nuoD (NADH-quinone oxidoreductase subunit D), Flavobacterium johnsoniae

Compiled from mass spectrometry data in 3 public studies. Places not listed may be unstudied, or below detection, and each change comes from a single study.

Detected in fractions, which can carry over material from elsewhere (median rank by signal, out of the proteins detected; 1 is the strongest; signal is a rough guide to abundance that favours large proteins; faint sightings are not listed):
- cultured cells, membranes: rank 74 of 1700 (2 studies, 49 to 98)
- cultured cells, soluble fraction: rank 200 of 2400 (1 study)
- cultured cells, culture medium: rank 320 of 1200 (1 study)
- cultured cells, outer membrane: rank 490 of 1800 (1 study)